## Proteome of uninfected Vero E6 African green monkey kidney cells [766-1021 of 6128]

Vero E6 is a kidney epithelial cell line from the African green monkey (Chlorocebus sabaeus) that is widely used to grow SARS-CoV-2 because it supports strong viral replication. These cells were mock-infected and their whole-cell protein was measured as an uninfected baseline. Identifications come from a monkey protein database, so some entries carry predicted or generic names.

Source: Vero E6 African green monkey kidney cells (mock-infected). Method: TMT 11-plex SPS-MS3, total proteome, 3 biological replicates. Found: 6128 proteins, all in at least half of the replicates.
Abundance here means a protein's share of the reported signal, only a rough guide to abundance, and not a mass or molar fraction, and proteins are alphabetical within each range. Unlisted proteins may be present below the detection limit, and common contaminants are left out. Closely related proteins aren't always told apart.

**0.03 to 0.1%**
gene_name	name
A0A0D9R541	LAM_G_DOMAIN domain-containing protein
A0A0D9S815	J domain-containing protein
A0A0D9S986	Peptidyl-prolyl cis-trans isomerase
ACO1	Aconitase 1
AFG3L2	AFG3 like matrix AAA peptidase subunit 2
AIFM1	Apoptosis inducing factor mitochondria associated 1
CLIC1	Chloride intracellular channel protein
COPS4	COP9 signalosome subunit 4
COPS5	COP9 signalosome subunit 5
CORO1C	Coronin
CRK	CRK proto-oncogene, adaptor protein
DNTTIP2	Deoxynucleotidyltransferase terminal interacting protein 2
EIF4B	Eukaryotic translation initiation factor 4B
ELAVL1	ELAV-like protein
HGS	Hepatocyte growth factor-regulated tyrosine kinase substrate
LBR	Lamin B receptor
MAPRE1	Microtubule associated protein RP/EB family member 1
MARS	Methionyl-tRNA synthetase
MCTS1	Malignant T-cell-amplified sequence
MRPL15	Mitochondrial ribosomal protein L15
NAGK	N-acetylglucosamine kinase
NOP53	Ribosome biogenesis protein NOP53
NQO1	NAD(P)H quinone dehydrogenase 1
PFDN6	Prefoldin subunit 6
PHPT1	Phosphohistidine phosphatase 1
PHYHIPL	Phytanoyl-CoA 2-hydroxylase interacting protein like
PMPCA	Peptidase, mitochondrial processing alpha subunit
PSMC2	Proteasome 26S subunit, ATPase 2
RAP1GDS1	Rap1 GTPase-GDP dissociation stimulator 1
RPL14	Ribosomal_L14e domain-containing protein
SLC4A1AP	Solute carrier family 4 member 1 adaptor protein
SNRPD3	Small nuclear ribonucleoprotein Sm D3
TATDN1	TatD DNase domain containing 1
TP53BP1	Tumor protein p53 binding protein 1
TTLL12	Tubulin tyrosine ligase like 12

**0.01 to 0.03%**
gene	protein_name
A0A0D9QUP1	UBIQUITIN_CONJUGAT_2 domain-containing protein
A0A0D9QYX7	Glutathione S-transferase omega
A0A0D9RB91	Transcription initiation factor IIF subunit alpha
A0A0D9RDK2	Protein kinase domain-containing protein
A0A0D9RNI3	Phosphatidylinositol transfer protein alpha isoform
A0A0D9RNM3	Reticulon
A0A0D9RPI1	zf-Tim10_DDP domain-containing protein
A0A0D9RSK6	J domain-containing protein
A0A0D9RVT5	DNA-(apurinic or apyrimidinic site) lyase
A0A0D9RZ64	Doublecortin domain-containing protein
A0A0D9S890	Large ribosomal subunit protein uL5
A0A0D9S958	Ribosomal protein L37a
A0A0D9S9N9	Thymosin beta
A0A0D9SBD4	D-dopachrome decarboxylase
A0A0D9SDP4	Large ribosomal subunit protein bL20m
A0A0D9SDU5	Large ribosomal subunit protein uL14m
A0A0D9SDY5	Large ribosomal subunit protein eL22
A0A0D9SE17	2-iminobutanoate/2-iminopropanoate deaminase
A0A0D9SE44	40S ribosomal protein S26
ABCE1	ATP binding cassette subfamily E member 1
ACAA2	Acetyl-CoA acyltransferase 2
ACADM	Acyl-CoA dehydrogenase medium chain
ACBD3	Acyl-CoA binding domain containing 3
AGL	Amylo-alpha-1, 6-glucosidase, 4-alpha-glucanotransferase
AKR1A1	Aldo-keto reductase family 1 member A1
AP2A1	Alpha_adaptinC2 domain-containing protein
AP3B1	AP-3 complex subunit beta
APIP	Methylthioribulose-1-phosphate dehydratase
ATE1	Arginyl-tRNA--protein transferase 1
ATP1B3	Sodium/potassium-transporting ATPase subunit beta
ATP5F1C	ATP synthase subunit gamma
ATP5PF	ATP synthase-coupling factor 6, mitochondrial
ATP6V1A	ATPase H+ transporting V1 subunit A
ATP6V1C1	V-type proton ATPase subunit C
ATP6V1F	V-type proton ATPase subunit F
ATXN2L	Ataxin 2 like
BCAP31	B cell receptor associated protein 31
BRD9	Bromodomain containing 9
CACYBP	Calcyclin binding protein
CBX1	Chromobox 1
CCDC124	Coiled-coil domain containing 124
CDC42	Cell division cycle 42
CEP170	Centrosomal protein 170
CHAMP1	Chromosome alignment maintaining phosphoprotein 1
CHORDC1	Cysteine and histidine rich domain containing 1
CLASP2	CLIP-associating protein 1
CPNE3	Copine 3
CPSF2	Cleavage and polyadenylation specificity factor subunit 2
CTPS1	CTP synthase
CTSA	Carboxypeptidase
CWC27	CWC27 spliceosome associated cyclophilin
CXADR	CXADR Ig-like cell adhesion molecule
DAG1	Dystroglycan 1
DCAF1	DDB1 and CUL4 associated factor 1
DCTN2	Dynactin subunit 2
DCUN1D1	DCN1-like protein
DDX1	DEAD-box helicase 1
DDX3Y	DEAD-box helicase 3 Y-linked
DDX6	DEAD-box helicase 6
DNM1L	Dynamin 1 like
DPYD	Dihydropyrimidine dehydrogenase
DPYSL5	Dihydropyrimidinase like 5
DSTN	Destrin, actin depolymerizing factor
DYNLRB1	Dynein light chain roadblock
ECH1	Enoyl-CoA hydratase 1
EIF3K	Eukaryotic translation initiation factor 3 subunit K
EIF4G3	Eukaryotic translation initiation factor 4 gamma 3
EIF5	Eukaryotic translation initiation factor 5
ELAC2	ElaC ribonuclease Z 2
ERP29	Endoplasmic reticulum resident protein 29
ESYT1	Extended synaptotagmin 1
FADS1	Fatty acid desaturase 1
FAM49B	Family with sequence similarity 49 member B
FKBP4	Peptidylprolyl isomerase
FKBP5	Peptidylprolyl isomerase
GAMT	Guanidinoacetate N-methyltransferase
GLOD4	Glyoxalase domain containing 4
GNA13	G protein subunit alpha 13
GNG5B	Guanine nucleotide-binding protein subunit gamma
GNS	N-acetylglucosamine-6-sulfatase
GOLGA2	Golgin A2
GOLM1	Golgi membrane protein 1
GRPEL1	GrpE protein homolog
GSN	Gelsolin
GULP1	GULP PTB domain containing engulfment adaptor 1
HMGB2	High mobility group box 2
HOGA1	4-hydroxy-2-oxoglutarate aldolase 1
IDI1	Isopentenyl-diphosphate delta isomerase 1
IGF2BP2	Insulin like growth factor 2 mRNA binding protein 2
IST1	IST1 factor associated with ESCRT-III
ISY1	Pre-mRNA-splicing factor ISY1 homolog
KNTC1	Kinetochore associated 1
KPNB1	Karyopherin subunit beta 1
LANCL2	LanC like 2
LARP1	La ribonucleoprotein domain family member 1
LIMA1	LIM domain and actin binding 1
LMAN2	Lectin, mannose binding 2
LRBA	LPS responsive beige-like anchor protein
LSM2	U6 snRNA-associated Sm-like protein LSm2
LTN1	Listerin E3 ubiquitin protein ligase 1
MAGED2	MAGE family member D2
MAP2K2	Mitogen-activated protein kinase kinase 2
MAPK1	Mitogen-activated protein kinase
MAPK9	Mitogen-activated protein kinase
MAPKAPK2	MAPK activated protein kinase 2
MAT2B	Methionine adenosyltransferase 2 subunit beta
MCM6	DNA helicase
MCM7	DNA replication licensing factor MCM7
ME2	Malic enzyme
METAP1	Methionine aminopeptidase
MOV10	Mov10 RISC complex RNA helicase
MRPL38	Mitochondrial ribosomal protein L38
MRPL39	Mitochondrial ribosomal protein L39
MRPS23	Mitochondrial ribosomal protein S23
MSH6	DNA mismatch repair protein
MSI2	Musashi RNA binding protein 2
MSN	Moesin
MTARC2	Mitochondrial amidoxime reducing component 2
MTOR	Serine/threonine-protein kinase mTOR
MTREX	Mtr4 exosome RNA helicase
MYLK	Myosin light chain kinase
NASP	Nuclear autoantigenic sperm protein
NDUFS6	NADH dehydrogenase [ubiquinone] iron-sulfur protein 6, mitochondrial
NDUFV2	NADH:ubiquinone oxidoreductase core subunit V2
NME1	Nucleoside diphosphate kinase
NOL9	Nucleolar protein 9
NOP2	SAM_MT_RSMB_NOP domain-containing protein
NSDHL	NAD(P) dependent steroid dehydrogenase-like
NTPCR	Nucleoside-triphosphatase, cancer-related
NUCKS1	Nuclear casein kinase and cyclin dependent kinase substrate 1
NUP214	Nucleoporin 214
NUTF2	Nuclear transport factor 2
OCIAD2	OCIA domain containing 2
OTUB1	Ubiquitin thioesterase
PAIP2	Poly(A) binding protein interacting protein 2
PARD3	Par-3 family cell polarity regulator
PDAP1	PP28 domain-containing protein
PDIA5	Protein disulfide isomerase family A member 5
PDS5A	PDS5 cohesin associated factor A
PDZK1	PDZ domain containing 1
PELO	Protein pelota homolog
PEX14	Peroxisomal biogenesis factor 14
PFDN1	Prefoldin subunit 1
PGRMC2	Progesterone receptor membrane component 2
PICALM	Phosphatidylinositol binding clathrin assembly protein
PLIN3	Perilipin
PLPBP	Pyridoxal phosphate homeostasis protein
PLS3	Plastin 3
PPCS	Phosphopantothenoylcysteine synthetase
PRKAA2	Non-specific serine/threonine protein kinase
PRPF19	Pre-mRNA processing factor 19
PRPF31	Pre-mRNA processing factor 31
PRPF4	Pre-mRNA processing factor 4
PRPSAP1	Phosphoribosyl pyrophosphate synthetase associated protein 1
PSMB7	Proteasome subunit beta
PSMC5	Proteasome 26S subunit, ATPase 5
PSMD10	Proteasome 26S subunit, non-ATPase 10
PSMD14	Proteasome 26S subunit, non-ATPase 14
PSMD5	Proteasome 26S subunit, non-ATPase 5
QARS	Glutaminyl-tRNA synthetase
QTRT1	Queuine tRNA-ribosyltransferase catalytic subunit 1
RAB14	RAB14, member RAS oncogene family
RAB1B	RAB1B, member RAS oncogene family
RAC3	Rac family small GTPase 3
RBBP9	RB binding protein 9, serine hydrolase
RBM28	RNA binding motif protein 28
RBM4B	RNA binding motif protein 4B
RBP1	Retinol binding protein 1
RBPMS	RNA binding protein, mRNA processing factor
RER1	Protein RER1
RPL10L	Ribosomal protein L10 like
RPRD1B	Regulation of nuclear pre-mRNA domain containing 1B
RPS13	Ribosomal protein S13
RPS19	Ribosomal protein S19
RPS23	Ribosomal protein S23
RPS6	40S ribosomal protein S6
RRM1	Ribonucleoside-diphosphate reductase
RRP15	Ribosomal RNA processing 15 homolog
RUFY1	RUN and FYVE domain containing 1
SCAF4	SR-related CTD associated factor 4
SDC4	Syndecan
SEC24D	SEC24 homolog D, COPII coat complex component
SEPTIN11	Septin 11
SEPTIN2	Septin 2
SERPINE1	Serpin family E member 1
SESTD1	SEC14 and spectrin domain containing 1
SF3B5	Splicing factor 3B subunit 5
SLC25A24	Solute carrier family 25 member 24
SMC2	Structural maintenance of chromosomes protein
SMC4	Structural maintenance of chromosomes protein
SNX2	Sorting nexin 2
SPART	Spartin
SPTLC2	Serine palmitoyltransferase long chain base subunit 2
SRPRB	SRP receptor subunit beta
STAU2	Staufen double-stranded RNA binding protein 2
SUGT1	SGT1 homolog, MIS12 kinetochore complex assembly cochaperone
SUPT16H	SPT16 homolog, facilitates chromatin remodeling subunit
THOP1	Thimet oligopeptidase 1
TM9SF3	Transmembrane 9 superfamily member
TMX1	Thioredoxin related transmembrane protein 1
TMX3	Thioredoxin related transmembrane protein 3
TOMM40	Translocase of outer mitochondrial membrane 40
TPD52	Tumor protein D52
TPP2	Tripeptidyl peptidase 2
TRMT10C	tRNA methyltransferase 10C, mitochondrial RNase P subunit
TTC1	Tetratricopeptide repeat domain 1
TUBA4A	Tubulin alpha chain
TUBB	Tubulin beta chain
TXNDC9	Thioredoxin domain containing 9
TXNL1	Thioredoxin like 1
UBE2K	Ubiquitin conjugating enzyme E2 K
UBR4	Ubiquitin protein ligase E3 component n-recognin 4
UGDH	UDP-glucose 6-dehydrogenase
UMPS	Uridine monophosphate synthetase
UQCRFS1	Cytochrome b-c1 complex subunit Rieske, mitochondrial
USP15	Ubiquitin carboxyl-terminal hydrolase
UTP11	U3 small nucleolar RNA-associated protein 11
UTP14A	UTP14A small subunit processome component
UTP20	UTP20 small subunit processome component
WARS	Tryptophanyl-tRNA synthetase
WDR46	WD repeat domain 46